Candida albicans LRO1, Phospholipid:diacylglycerol acyltransferase [A0A1D8PCB0]

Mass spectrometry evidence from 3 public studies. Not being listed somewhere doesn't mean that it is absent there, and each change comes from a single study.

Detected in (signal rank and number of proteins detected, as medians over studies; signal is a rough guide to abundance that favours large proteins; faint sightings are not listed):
- cultured cells: rank 2300 of 4300 (1 study)
- bone marrow-derived macrophages (Mus musculus with Candida albicans): rank 6100 of 9300 (1 study)

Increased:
- Candida albicans SC5314 cells | Spider medium vs YNB minimal medium | 2.6-fold (n=4)